## Macaca mulatta Reticulon (RTN1)

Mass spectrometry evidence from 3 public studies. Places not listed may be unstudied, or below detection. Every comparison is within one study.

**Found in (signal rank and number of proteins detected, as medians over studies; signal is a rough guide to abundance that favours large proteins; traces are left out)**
superior temporal gyrus — rank 230 of 6000 (1 study)
frontal pole — rank 260 of 6000 (1 study)
supramarginal gyrus — rank 280 of 6200 (1 study)
hypothalamus — rank 320 of 6100 (1 study)
hippocampus — rank 360 of 5800 (1 study)
entorhinal cortex — rank 230 of 1300 (1 study)
primary visual cortex — rank 290 of 1200 (1 study)
dorsolateral prefrontal cortex — rank 270 of 1100 (1 study)
pituitary gland — rank 860 of 7200 (1 study)
spleen — rank 1300 of 6400 (1 study)
skin of back — rank 1200 of 5300 (1 study)
liver — rank 1400 of 4900 (1 study)
ileocecum — rank 1700 of 5300 (1 study)
femoral artery — rank 1600 of 3500 (1 study)
fallopian tube — rank 2600 of 6400 (1 study)
lung — rank 2700 of 6200 (1 study)
femoral vein — rank 2000 of 3300 (1 study)
aortic arch — rank 2700 of 4800 (1 study)
thyroid gland — rank 2800 of 5000 (1 study)
cecum — rank 4100 of 6500 (1 study)

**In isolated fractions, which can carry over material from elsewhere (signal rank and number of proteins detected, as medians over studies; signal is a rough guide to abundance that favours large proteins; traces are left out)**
prefrontal cortex, heat-stable fraction — rank 84 of 1200 (1 study)